Esp1 (Exocrine gland-secreted peptide 1), Mus musculus

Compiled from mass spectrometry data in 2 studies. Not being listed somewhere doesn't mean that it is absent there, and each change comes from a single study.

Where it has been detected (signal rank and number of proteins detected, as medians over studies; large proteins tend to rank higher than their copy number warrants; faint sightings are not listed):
- tear fluid: #250 of 1100 (1 study)
- lacrimal gland: #470 of 1500 (1 study)

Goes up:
- aged vs young, in males — tear fluid of C57BL/6 mice — 13-fold (n=11)

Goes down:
- female vs male, in young mice — tear fluid of C57BL/6 mice — quantified only in young male (n=9)
- female vs male, in aged mice — tear fluid of C57BL/6 mice — quantified only in aged male (n=9)